# Protein composition of crude venom from the Mozambique spitting cobra (Naja mossambica)

Crude venom was collected from Mozambique spitting cobras imported from South Africa and kept at a European breeding facility, then digested with trypsin and analysed by LC-MS/MS. Few venom proteins of this species are in sequence databases, so peptides were matched against proteins from many snakes. Many entries therefore carry the name of a related toxin from another cobra, the king cobra or even a viper. The venom was characterised as part of a study testing its antifungal activity against Candida yeasts.

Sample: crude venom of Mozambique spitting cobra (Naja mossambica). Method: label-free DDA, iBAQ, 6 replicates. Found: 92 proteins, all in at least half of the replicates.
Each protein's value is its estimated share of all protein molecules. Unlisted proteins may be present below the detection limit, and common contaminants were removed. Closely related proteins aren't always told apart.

rank,gene_or_accession,protein_name,matched_species,abundance (%),seen_in
1,P01468,Cytotoxin 1,Naja mossambica,43,6/6
2,P01431,Short neurotoxin 1,Naja mossambica,11,6/6
3,P25517,Cytotoxin 5,Naja mossambica,8.7,6/6
4,P00604,Basic phospholipase A2 CM-III,Naja mossambica,7.3,6/6
5,P00603,Basic phospholipase A2 CM-II,Naja mossambica,6,6/6
6,Gpx3,Glutathione peroxidase,Ophiophagus hannah,2.7,6/6
7,P01140,Venom nerve growth factor,Naja mossambica,2.6,6/6
8,Q7T1K6,Cysteine-rich venom protein natrin-1,Naja mossambica,2.3,6/6
9,A8QL58,L-amino-acid oxidase,Naja mossambica,2,6/6
10,P01400,Weak toxin S4C11,Naja mossambica,1.9,6/6
11,A0A2I4HXH5,Snake venom 5'-nucleotidase,Naja mossambica,1.9,6/6
12,P01452,Cytotoxin 4,Naja mossambica,1.4,6/6
13,Q10749,Snake venom metalloproteinase-disintegrin-like mocarhagin,Naja mossambica,1.1,6/6
14,P0DSN1,Naniproin,Naja mossambica,0.9,6/6
15,P01399,Weak toxin CM-13b,Naja mossambica,0.88,6/6
16,A0A2D0TC04,Venom phosphodiesterase,Naja mossambica,0.58,6/6
17,U3EPM9,Three-finger toxin 12,Micrurus fulvius,0.57,6/6
18,Q9PVK7,Zinc metalloproteinase-disintegrin-like cobrin,Naja mossambica,0.45,6/6
19,A0A2D4LDN5,Immunoglobulin subtype domain-containing protein,Micrurus spixii,0.42,6/6
20,D6PXE8,Zinc metalloproteinase-disintegrin-like atrase-B,Naja mossambica,0.39,6/6
21,A0A2D4LE37,Ig-like domain-containing protein,Micrurus spixii,0.29,6/6
22,U3FYP9,Ecto-5-nucleotidase 1c,Micrurus fulvius,0.25,6/6
23,ENDOD1,Endonuclease domain-containing 1 protein,Ophiophagus hannah,0.25,6/6
24,A0A0F7Z3D0,Ubiquitin C,Crotalus adamanteus,0.21,6/6
25,P82463,Muscarinic toxin-like protein 2,Naja mossambica,0.2,6/6
26,A0A2U8QPE6,L-amino acid oxidase,Micrurus mipartitus,0.19,6/6
27,A0A2H6N791,Ig-like domain-containing protein,Micrurus carvalhoi,0.16,6/6
28,B5KLC2,Vespryn isoform 1,Hoplocephalus stephensii,0.12,6/6
29,D5LMJ3,Zinc metalloproteinase-disintegrin-like atrase-A,Naja mossambica,0.077,6/6
30,A0A194AS47,Metalloproteinase type III 2,Micrurus tener,0.076,6/6
31,L345_09162,Anaphylatoxin-like domain-containing protein,Ophiophagus hannah,0.071,6/6
32,Q91132,Cobra venom factor,Naja mossambica,0.067,6/6
33,A8QL57,Snake venom serine protease BmSP,Naja mossambica,0.058,6/6
34,A8QL51,L-amino-acid oxidase,Bungarus multicinctus,0.052,6/6
35,ERAP1,Aminopeptidase,Ophiophagus hannah,0.045,6/6
36,A0A098LWY9,Phospholipase B-like,Pantherophis guttatus,0.044,6/6
37,V8NCS7,Multiple inositol polyphosphate phosphatase 1,Ophiophagus hannah,0.041,6/6
38,V8N7H9,Papilin,Ophiophagus hannah,0.038,6/6
39,L345_15915,Ig-like domain-containing protein,Ophiophagus hannah,0.037,6/6
40,Q90WI6,C-type lectin BML-1,Bungarus fasciatus,0.037,6/6
41,A0A098LYQ7,Ezrin-like protein,Hypsiglena sp. JMG-2014,0.037,6/6
42,CTSH,Pro-cathepsin H,Ophiophagus hannah,0.033,6/6
43,A0A2D4MV49,SEA domain-containing protein,Micrurus spixii,0.032,6/6
44,L345_13940,Ig-like domain-containing protein,Ophiophagus hannah,0.032,6/6
45,A0A2H6NDH5,Ig-like domain-containing protein,Micrurus carvalhoi,0.028,6/6
46,V8NEC1,Glucose-regulated protein,Ophiophagus hannah,0.023,6/6
47,E3P6P4,Cystatin,Naja mossambica,0.022,5/6
48,J3S9B2,Proactivator polypeptide-like,Crotalus adamanteus,0.021,6/6
49,A0A0B8RY19,Glia-derived nexin-like protein,Philothamnus irregularis,0.021,6/6
50,B5KFV7,Scutatease-1,Notechis scutatus,0.018,6/6
51,P86540,Cytotoxin 8,Naja mossambica,0.017,5/6
52,I2C090,Ophiophagus venom factor,Ophiophagus hannah,0.016,6/6
53,RNASET2,Ribonuclease T2,Ophiophagus hannah,0.014,6/6
54,A0A2D4PIL8,PDZ domain-containing protein,Micrurus surinamensis,0.013,6/6
55,Q91134,Cobra serum albumin,Naja mossambica,0.012,6/6
56,VEGFC,PDGF_2 domain-containing protein,Ophiophagus hannah,0.011,6/6
57,GNS,N-acetylglucosamine-6-sulfatase,Ophiophagus hannah,0.011,5/6
58,Aga,Uncharacterized protein,Ophiophagus hannah,0.01,6/6
59,L345_16333,"Actin, cytoplasmic 2",Crotalus adamanteus,0.01,6/6
60,ARF3,ADP-ribosylation factor,Ophiophagus hannah,0.01,5/6
61,QSOX1,Sulfhydryl oxidase,Ophiophagus hannah,0.01,6/6
62,A0A2H6N0F2,Transferrin-like domain-containing protein,Micrurus carvalhoi,0.0097,6/6
63,DPP4,Dipeptidyl peptidase 4,Ophiophagus hannah,0.0094,6/6
64,trfe,Transferrin,Boaedon fuliginosus,0.0067,6/6
65,T1E6L9,Aminopeptidase,Crotalus horridus,0.0055,6/6
66,Tecta,Alpha-tectorin,Ophiophagus hannah,0.0054,6/6
67,J3SC65,Ezrin-like protein,Crotalus adamanteus,0.0054,6/6
68,DNASE2,Deoxyribonuclease-2-alpha,Ophiophagus hannah,0.0053,6/6
69,U3FD65,Cathepsin B-like protein,Micrurus fulvius,0.0049,6/6
70,A0A2D4IN36,Sulfatase domain-containing protein,Micrurus lemniscatus,0.0048,6/6
71,V8NYL1,Beta-hexosaminidase subunit alpha,Ophiophagus hannah,0.0046,4/6
72,J3SBR2,Acid ceramidase-like,Crotalus adamanteus,0.0041,6/6
73,GDNF,Glial cell line-derived neurotrophic factor,Ophiophagus hannah,0.004,6/6
74,Q0ZZJ6,A.superbus venom factor 1,Austrelaps superbus,0.0031,6/6
75,A0A2D4KHH5,Thyroglobulin type-1 domain-containing protein,Micrurus paraensis,0.003,5/6
76,U3FZM0,Peptidyl-prolyl cis-trans isomerase,Micrurus fulvius,0.003,5/6
77,Pdia6,Protein disulfide-isomerase A6,Ophiophagus hannah,0.0025,5/6
78,MME,Neprilysin,Ophiophagus hannah,0.0023,6/6
79,F8J2D3,Phospholipase-B 81,Drysdalia coronoides,0.0021,4/6
80,Csf1,Macrophage colony-stimulating factor 1,Ophiophagus hannah,0.0017,6/6
81,Cldn23,Claudin-23,Ophiophagus hannah,0.0017,3/6
82,SERPINE1,Plasminogen activator inhibitor 1,Ophiophagus hannah,0.0015,6/6
83,V8NEA9,BRO1 domain-containing protein,Ophiophagus hannah,0.0015,6/6
84,L345_16660,Ig-like domain-containing protein,Ophiophagus hannah,0.0015,3/6
85,GRN,Uncharacterized protein,Ophiophagus hannah,0.0014,3/6
86,Msn,Moesin,Ophiophagus hannah,0.0013,6/6
87,V8PCI9,Peptidyl-glycine alpha-amidating monooxygenase,Ophiophagus hannah,0.0012,5/6
88,Erp44,Endoplasmic reticulum resident protein 44,Ophiophagus hannah,0.00099,5/6
89,A0A0B8RU83,Neprilysin,Philothamnus irregularis,0.00073,6/6
90,A0A098M1T2,Alpha-enolase,Hypsiglena sp. JMG-2014,0.00059,4/6
91,J3RYM5,Calpain-like protease,Crotalus adamanteus,0.00026,3/6
92,Mug2,Murinoglobulin-2,Ophiophagus hannah,0.000082,3/6

Three-finger toxins dominate the venom, led by cytotoxin 1 (a membrane-disrupting cardiotoxin), together with short neurotoxin 1, cytotoxin 5 and weak toxins. Basic phospholipase A2 enzymes, nerve growth factor, a cysteine-rich secretory protein, L-amino-acid oxidase, 5'-nucleotidase and metalloproteinases make up much of the rest, in line with the usual makeup of Naja venoms. Names such as atrase refer to the homologous database entries that the peptides matched, not necessarily to identical proteins in this species. Values are each protein's share of the summed iBAQ signal, not absolute amounts.